Oryza sativa Translation initiation factor IF-1, chloroplastic (infA)

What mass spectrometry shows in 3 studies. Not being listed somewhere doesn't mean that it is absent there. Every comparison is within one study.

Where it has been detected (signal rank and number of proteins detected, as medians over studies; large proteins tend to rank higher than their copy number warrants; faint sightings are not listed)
leaf: rank 2100 of 3800 (2 studies, 960 to 3300)
shoot: rank 2800 of 4300 (1 study)
shoot (Oryza sativa with Rhizoctonia solani): rank 3000 of 4300 (1 study)